== Proteins in cell pellets of a Butyrivibrio fibrisolvens and Anaerobutyricum hallii co-culture grown on fructose (rows 1–258 of 1810) ==

Butyrivibrio fibrisolvens and Anaerobutyricum hallii, two butyrate-producing gut anaerobes, were grown together in YCFA medium with fructose as the carbon source. Proteins from the cell pellet were digested, fractionated by basic-pH reversed-phase chromatography and measured by label-free mass spectrometry.

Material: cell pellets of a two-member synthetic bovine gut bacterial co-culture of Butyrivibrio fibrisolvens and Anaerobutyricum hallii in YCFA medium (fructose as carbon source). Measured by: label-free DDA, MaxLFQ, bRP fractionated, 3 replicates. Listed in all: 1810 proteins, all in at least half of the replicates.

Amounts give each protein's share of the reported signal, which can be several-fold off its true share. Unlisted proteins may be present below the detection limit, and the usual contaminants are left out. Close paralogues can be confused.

• SHI29118.1 multiple sugar transport system ATP-binding protein [1.8%]
• SHI83999.1 glyceraldehyde 3-phosphate dehydrogenase [1.5%]
• SHI46994.1 arabinogalactan oligomer / maltooligosaccharide transport system substrate-binding protein [1.4%]
• SHH83935.1 pyruvate phosphate dikinase [1.1%]
• SHH48055.1 small subunit ribosomal protein S16 [1%]
• WP_096239477.1 type I glyceraldehyde-3-phosphate dehydrogenase [1%]
• SHI27198.1 small subunit ribosomal protein S9 [0.93%]
• SHI26939.1 large subunit ribosomal protein L10 [0.87%]
• SHH69157.1 putative multiple sugar transport system substrate-binding protein [0.86%]
• SHI26979.1 elongation factor Tu [0.86%]
• SHI29334.1 DNA-binding protein HU-beta [0.84%]
• SHH12853.1 oligopeptide transport system substrate-binding protein [0.81%]
• SHI28581.1 formate C-acetyltransferase [0.75%]
• SHH02081.1 NifU homolog involved in Fe-S cluster formation [0.74%]
• SHI72378.1 3-hydroxybutyryl-CoA dehydrogenase [0.71%]
• SHH53499.1 glutamate dehydrogenase (NADP+) [0.68%]
• SHI17667.1 raffinose/stachyose/melibiose transport system substrate-binding protein [0.67%]
• SHH89305.1 putative multiple sugar transport system substrate-binding protein [0.66%]
• SHI72338.1 butyryl-CoA dehydrogenase [0.66%]
• SHI25606.1 2-dehydro-3-deoxyphosphogluconate aldolase / (4S)-4-hydroxy-2-oxoglutarate aldolase [0.65%]
• SHI26968.1 small subunit ribosomal protein S7 [0.59%]
• SHI27016.1 large subunit ribosomal protein L2 [0.56%]
• SHI27149.1 small subunit ribosomal protein S4 [0.56%]
• SHI26974.1 elongation factor G [0.56%]
• SHI72300.1 electron transfer flavoprotein beta subunit [0.55%]
• SHI04622.1 pyruvate-ferredoxin/flavodoxin oxidoreductase [0.53%]
• SHI24056.1 Acetyl-CoA carboxylase, carboxyltransferase component [0.53%]
• SHI34919.1 phosphoenolpyruvate carboxykinase (ATP) [0.52%]
• SHI84055.1 phosphoglycerate kinase [0.51%]
• SHI26946.1 large subunit ribosomal protein L7/L12 [0.51%]
• SHI12787.1 DNA-binding protein HU-beta [0.5%]
• SHI26927.1 large subunit ribosomal protein L1 [0.49%]
• SHI27005.1 large subunit ribosomal protein L4 [0.48%]
• SHI24041.1 Biotin-requiring enzyme [0.48%]
• SHI26952.1 DNA-directed RNA polymerase subunit beta [0.48%]
• SHI27072.1 small subunit ribosomal protein S8 [0.48%]
• SHI27063.1 large subunit ribosomal protein L5 [0.48%]
• SHI53714.1 L-fucose isomerase [0.47%]
• SHI27058.1 large subunit ribosomal protein L24 [0.46%]
• SHI72426.1 enoyl-CoA hydratase [0.45%]
• SHI72467.1 acetyl-CoA C-acetyltransferase [0.45%]
• SHI72257.1 electron transfer flavoprotein alpha subunit [0.45%]
• SHI05043.1 small subunit ribosomal protein S6 [0.44%]
• SHI27194.1 large subunit ribosomal protein L13 [0.43%]
• SHI27100.1 large subunit ribosomal protein L30 [0.43%]
• SHI15256.1 small subunit ribosomal protein S2 [0.42%]
• SHI27032.1 small subunit ribosomal protein S3 [0.42%]
• SHI27106.1 large subunit ribosomal protein L15 [0.42%]
• SHI26151.1 fructose-bisphosphate aldolase, class II [0.41%]
• SHI98393.1 trigger factor [0.41%]
• SHI70787.1 putative aldouronate transport system substrate-binding protein [0.4%]
• SHI26869.1 butyrate kinase [0.4%]
• WP_096239028.1 pyruvate:ferredoxin (flavodoxin) oxidoreductase from Anaerobutyricum hallii [0.4%]
• SHI27080.1 large subunit ribosomal protein L6 [0.4%]
• WP_005346657.1 ketol-acid reductoisomerase from Anaerobutyricum hallii [0.36%]
• SHI27053.1 large subunit ribosomal protein L14 [0.36%]
• SHI27138.1 small subunit ribosomal protein S13 [0.35%]
• SHI24023.1 oxaloacetate decarboxylase, alpha subunit [0.34%]
• SHI49305.1 3-oxoacyl-[acyl-carrier-protein] reductase [0.33%]
• WP_044921142.1 electron transfer flavoprotein subunit alpha/FixB family protein [0.33%]
• WP_096238950.1 acetyl-CoA C-acetyltransferase [0.32%]
• SHI27161.1 large subunit ribosomal protein L17 [0.32%]
• SHI49258.1 3-oxoacyl-[acyl-carrier-protein] synthase II [0.31%]
• SHI15246.1 elongation factor Ts [0.31%]
• SHI27010.1 large subunit ribosomal protein L23 [0.31%]
• SHI58327.1 ribosome recycling factor [0.31%]
• SHI53613.1 F-type H+-transporting ATPase subunit beta [0.31%]
• WP_021907837.1 30S ribosomal protein S5 [0.3%]
• SHI59313.1 polyribonucleotide nucleotidyltransferase [0.3%]
• SHI27042.1 large subunit ribosomal protein L29 [0.3%]
• SHI27087.1 large subunit ribosomal protein L18 [0.29%]
• WP_021906453.1 acyl-CoA dehydrogenase [0.29%]
• SHI15944.1 chaperonin GroEL [0.28%]
• SHI27021.1 small subunit ribosomal protein S19 [0.28%]
• SHI27093.1 small subunit ribosomal protein S5 [0.28%]
• SHJ06669.1 Helix-turn-helix domain-containing protein [0.28%]
• SHH45839.1 basic membrane protein A [0.27%]
• SHI26957.1 DNA-directed RNA polymerase subunit beta' [0.27%]
• SHI26994.1 SSU ribosomal protein S10P [0.27%]
• SHI70121.1 hypothetical protein SAMN02745229_03482 [0.27%]
• SHH43614.1 small subunit ribosomal protein S20 [0.26%]
• SHI23076.1 large subunit ribosomal protein L28 [0.26%]
• SHI26862.1 phosphate butyryltransferase [0.25%]
• SHI27155.1 DNA-directed RNA polymerase subunit alpha [0.25%]
• SHI86308.1 putative endopeptidase [0.25%]
• SHH52696.1 PTS system, fructose-specific IIC component [0.25%]
• SHI27026.1 large subunit ribosomal protein L22 [0.24%]
• SHH48242.1 large subunit ribosomal protein L19 [0.24%]
• SHI84107.1 triosephosphate isomerase [0.24%]
• SHI36567.1 Regulator of protease activity HflC, stomatin/prohibitin superfamily [0.24%]
• SHH02046.1 GGGtGRT protein [0.24%]
• SHI23304.1 large subunit ribosomal protein L21 [0.23%]
• SHH89614.1 glucose-6-phosphate isomerase [0.23%]
• WP_096241211.1 elongation factor Tu from Anaerobutyricum hallii [0.23%]
• SHH42211.1 phosphoserine aminotransferase apoenzyme [0.23%]
• WP_044922584.1 50S ribosomal protein L24 [0.23%]
• SHI17678.1 sucrose phosphorylase [0.22%]
• SHI84552.1 small subunit ribosomal protein S1 [0.22%]
• SHI27000.1 large subunit ribosomal protein L3 [0.22%]
• SHI26920.1 large subunit ribosomal protein L11 [0.22%]
• SHI20779.1 molecular chaperone DnaK [0.22%]
• WP_096238951.1 enoyl-CoA hydratase from Anaerobutyricum hallii [0.21%]
• SHI53514.1 F-type H+-transporting ATPase subunit alpha [0.21%]
• WP_005343419.1 3-hydroxybutyryl-CoA dehydrogenase [0.21%]
• WP_005350609.1 triose-phosphate isomerase [0.21%]
• AVO74322.1 phosphate acetyltransferase from Megasphaera elsdenii [0.21%]
• WP_021906452.1 electron transfer flavoprotein subunit beta/FixA family protein from Anaerobutyricum hallii [0.2%]
• WP_096241212.1 elongation factor G [0.2%]
• CS5B02G162800.1 [0.2%]
• SHI29565.1 alpha-glucosidase [0.2%]
• SHI11560.1 large subunit ribosomal protein L20 [0.19%]
• WP_096241089.1 50S ribosomal protein L7/L12 [0.19%]
• SHI93832.1 hypothetical protein SAMN02745229_03866 [0.19%]
• SHH03631.1 glutamate synthase (NADPH/NADH) small chain [0.19%]
• WP_021907828.1 50S ribosomal protein L4 [0.19%]
• SHI18757.1 Rubrerythrin [0.18%]
• SHI35611.1 multiple sugar transport system substrate-binding protein [0.18%]
• SHI18563.1 multiple sugar transport system substrate-binding protein [0.18%]
• SHI26962.1 SSU ribosomal protein S12P [0.18%]
• WP_021907831.1 30S ribosomal protein S3 [0.18%]
• SHI24395.1 elongation factor G [0.18%]
• SHI02920.1 superoxide reductase [0.17%]
• SHH82532.1 3-deoxy-D-arabinoheptulosonate-7-phosphate synthase [0.17%]
• SHH42247.1 D-3-phosphoglycerate dehydrogenase [0.17%]
• SHI40397.1 cold shock protein (beta-ribbon, CspA family) [0.17%]
• SHH12083.1 Leucyl aminopeptidase (aminopeptidase T) [0.17%]
• SHI72508.1 putative sigma-54 modulation protein [0.17%]
• SHI28609.1 protein of unknown function [0.17%]
• SHH41724.1 Membrane protease subunit, stomatin/prohibitin family, contains C-terminal Zn-ribbon domain [0.17%]
• SHI85291.1 deoxyribose-phosphate aldolase [0.16%]
• SHJ05842.1 phosphoglucomutase [0.16%]
• SHH12914.1 phosphoglycerate mutase [0.16%]
• SHH94531.1 glycerate dehydrogenase [0.16%]
• SHI59259.1 small subunit ribosomal protein S15 [0.16%]
• SHH03747.1 Formate-tetrahydrofolate ligase [0.15%]
• SHI36298.1 6-phosphofructokinase [0.15%]
• SHI98348.1 ATP-dependent Clp protease, protease subunit [0.15%]
• SHI22822.1 ketol-acid reductoisomerase [0.15%]
• SHH93898.1 DNA-binding protein HU-beta [0.15%]
• SHI28351.1 dTDP-glucose 4,6-dehydratase [0.15%]
• WP_096239574.1 bifunctional 4-hydroxy-3-methylbut-2-enyl diphosphate reductase/30S ribosomal protein S1 from Anaerobutyricum hallii [0.14%]
• WP_096239467.1 NADP-specific glutamate dehydrogenase from Anaerobutyricum hallii [0.14%]
• SHI27642.1 diaminopimelate dehydrogenase [0.14%]
• SHI05024.1 single-strand DNA-binding protein [0.14%]
• SHI85187.1 threonine synthase [0.13%]
• SHH02238.1 aspartate-semialdehyde dehydrogenase [0.13%]
• SHI17688.1 alpha-galactosidase [0.13%]
• SHI43357.1 Isoleucyl-tRNA synthetase [0.13%]
• SHI27037.1 large subunit ribosomal protein L16 [0.13%]
• WP_005344954.1 30S ribosomal protein S7 from Anaerobutyricum hallii [0.13%]
• WP_021907153.1 acyl-CoA dehydrogenase [0.13%]
• AVO75048.1 pyruvate:ferredoxin (flavodoxin) oxidoreductase from Megasphaera elsdenii [0.13%]
• SHI36203.1 methionine adenosyltransferase [0.13%]
• WP_021907751.1 hypothetical protein [0.13%]
• SHI29268.1 Uncharacterized conserved protein YaaN involved in tellurite resistance [0.13%]
• SHH85117.1 putative aldouronate transport system substrate-binding protein [0.13%]
• SHI71951.1 Listeria/Bacterioides repeat-containing protein, partial [0.13%]
• AVO74384.1 50S ribosomal protein L9 from Megasphaera elsdenii [0.13%]
• WP_005347555.1 50S ribosomal protein L15 [0.13%]
• WP_096241126.1 30S ribosomal protein S8 from Anaerobutyricum hallii [0.13%]
• SHH70392.1 transketolase [0.13%]
• SHH42085.1 zinc-ribbon domain-containing protein [0.13%]
• SHI24166.1 DNA-binding regulatory protein, YebC/PmpR family [0.12%]
• WP_021907832.1 50S ribosomal protein L16 [0.12%]
• SHI29943.1 asparaginyl-tRNA synthetase [0.12%]
• SHH40870.1 recombination protein RecA [0.12%]
• WP_021908295.1 30S ribosomal protein S16 [0.12%]
• SHI13865.1 LL-diaminopimelate aminotransferase apoenzyme [0.12%]
• SHI18727.1 xylulose-5-phosphate/fructose-6-phosphate phosphoketolase [0.12%]
• SHI18534.1 Uncharacterized protein, pyridoxamine 5'-phosphate oxidase (PNPOx-like) family [0.12%]
• SHH52740.1 phosphocarrier protein [0.12%]
• WP_005344638.1 50S ribosomal protein L13 [0.12%]
• WP_005344640.1 30S ribosomal protein S9 from Anaerobutyricum hallii [0.12%]
• SHI29611.1 fructose-bisphosphate aldolase, class II [0.11%]
• SHH55323.1 raffinose/stachyose/melibiose transport system substrate-binding protein [0.11%]
• WP_096241125.1 50S ribosomal protein L6 from Anaerobutyricum hallii [0.11%]
• WP_005350607.1 phosphoglycerate kinase [0.11%]
• WP_005347554.1 50S ribosomal protein L30 [0.11%]
• WP_021907117.1 30S ribosomal protein S15 [0.11%]
• WP_005345699.1 50S ribosomal protein L11 [0.11%]
• SHJ08253.1 acetyl-CoA C-acetyltransferase [0.11%]
• SHH93979.1 Protein of unknown function [0.11%]
• SHI27048.1 small subunit ribosomal protein S17 [0.11%]
• SHI46619.1 phosphoribosylamine--glycine ligase [0.11%]
• WP_021908065.1 30S ribosomal protein S13 [0.11%]
• WP_096238955.1 butyryl-CoA:acetate CoA-transferase from Anaerobutyricum hallii [0.11%]
• SHH69128.1 putative multiple sugar transport system ATP-binding protein [0.11%]
• SHI20474.1 rod shape-determining protein MreB [0.11%]
• SHI12658.1 6-phosphofructokinase 1 [0.11%]
• SHI93598.1 hypothetical protein SAMN02745229_03861 [0.11%]
• SHI38533.1 zinc-ribbon domain-containing protein [0.1%]
• WP_096239083.1 class II fructose-1,6-bisphosphate aldolase from Anaerobutyricum hallii [0.1%]
• SHI11530.1 translation initiation factor IF-3 [0.1%]
• SHH03825.1 hypothetical protein SAMN02745229_00059 [0.1%]
• WP_021906549.1 50S ribosomal protein L1 [0.1%]
• SHI26885.1 peptide chain release factor 2 [0.1%]
• SHH70425.1 transketolase [0.1%]
• WP_096241127.1 50S ribosomal protein L23 [0.1%]
• SHI04001.1 UDP-glucuronate decarboxylase [0.1%]
• SHH12726.1 oligopeptide transport system ATP-binding protein [0.1%]
• SHI24493.1 Aspartyl aminopeptidase [0.1%]
• WP_096241128.1 50S ribosomal protein L3 [0.1%]
• SHI40166.1 threonyl-tRNA synthetase [0.1%]
• SHI27143.1 small subunit ribosomal protein S11 [0.099%]
• SHI70019.1 ABC transporter [0.099%]
• SHH03667.1 ferredoxin--NADP+ reductase [0.099%]
• SHI47034.1 arabinogalactan oligomer / maltooligosaccharide transport system permease protein [0.099%]
• SHI58847.1 NusA antitermination factor [0.099%]
• SHI52269.1 peptidyl-prolyl cis-trans isomerase B (cyclophilin B) [0.099%]
• WP_005347549.1 50S ribosomal protein L18 [0.097%]
• SHJ06838.1 Predicted acetyltransferase [0.095%]
• SHH54030.1 cell division protein FtsZ [0.095%]
• SHI15931.1 adenine phosphoribosyltransferase [0.094%]
• WP_096241399.1 6,7-dimethyl-8-ribityllumazine synthase from Anaerobutyricum hallii [0.093%]
• SHJ03122.1 purine-nucleoside phosphorylase [0.092%]
• SHH66942.1 saccharopine dehydrogenase (NAD+, L-lysine forming) [0.092%]
• SHI40534.1 4-hydroxy-tetrahydrodipicolinate synthase [0.092%]
• SHI05006.1 small subunit ribosomal protein S18 [0.092%]
• WP_096241215.1 transketolase family protein from Anaerobutyricum hallii [0.09%]
• SHI53182.1 aspartyl-tRNA synthetase [0.09%]
• SHI43309.1 zinc-ribbon domain-containing protein [0.089%]
• SHI25612.1 2-dehydro-3-deoxygluconokinase [0.088%]
• SHI92496.1 IMP dehydrogenase [0.088%]
• SHI26074.1 adenosylhomocysteine nucleosidase [0.088%]
• WP_021907834.1 50S ribosomal protein L5 [0.088%]
• WP_096239055.1 6-phosphofructokinase from Anaerobutyricum hallii [0.087%]
• SHH47466.1 phosphate acetyltransferase [0.087%]
• WP_096240224.1 GGGtGRT protein [0.086%]
• SHH45800.1 ABC-type glycerol-3-phosphate transport system, substrate-binding protein [0.086%]
• WP_096241301.1 diol dehydratase small subunit from Anaerobutyricum hallii [0.085%]
• WP_096241401.1 bifunctional diaminohydroxyphosphoribosylaminopyrimidine deaminase/5-amino-6-(5-phosphoribosylamino)uracil reductase RibD from Anaerobutyricum hallii [0.084%]
• CS5D02G425100.1.cds1 [0.084%]
• WP_096241115.1 DNA-directed RNA polymerase subunit alpha from Anaerobutyricum hallii [0.084%]
• SHI10862.1 Inosine-uridine nucleoside N-ribohydrolase [0.084%]
• SHI59001.1 translation initiation factor IF-2 [0.083%]
• SHI28932.1 transcription elongation factor GreA [0.083%]
• SHI04307.1 stage V sporulation protein G [0.083%]
• SHI29915.1 trigger factor [0.083%]
• SHH69564.1 multiple sugar transport system substrate-binding protein [0.082%]
• SHI56765.1 seryl-tRNA synthetase [0.082%]
• WP_096241303.1 propanediol/glycerol family dehydratase large subunit from Anaerobutyricum hallii [0.081%]
• WP_021907151.1 electron transfer flavoprotein subunit beta/FixA family protein [0.081%]
• WP_096240742.1 phosphoenolpyruvate--protein phosphotransferase from Anaerobutyricum hallii [0.081%]
• SHI28345.1 glucose-1-phosphate thymidylyltransferase [0.081%]
• SHI58236.1 Polymer-forming protein [0.081%]
• SHI29994.1 GMP synthase (glutamine-hydrolysing) [0.081%]
• SHI12701.1 phosphoglucomutase [0.08%]
• SHI85344.1 Xaa-Pro aminopeptidase [0.08%]
• WP_021908291.1 50S ribosomal protein L19 [0.08%]
• WP_005347514.1 30S ribosomal protein S10 [0.08%]
• SHH88801.1 rod shape-determining protein MreB [0.08%]
• WP_021908208.1 4Fe-4S dicluster domain-containing protein from Anaerobutyricum hallii [0.08%]
• SHI40628.1 GTP-binding protein [0.079%]
• SHI77902.1 F-type H+-transporting ATPase subunit beta [0.079%]
• WP_021907829.1 50S ribosomal protein L2 from Anaerobutyricum hallii [0.079%]
• SHI20832.1 aldose 1-epimerase [0.079%]
• SHI49404.1 enoyl-[acyl-carrier protein] reductase II [0.079%]
• WP_096239524.1 FAD-binding oxidoreductase [0.079%]

Sugar-uptake proteins rank high. They include ATP-binding and substrate-binding components of ABC transporters for multiple sugars, arabinogalactan or maltooligosaccharides, and raffinose, stachyose or melibiose. Most of the top entries are Butyrivibrio proteins, among them many ribosomal proteins. Levels therefore reflect the two species' shares of the co-culture as well as regulation.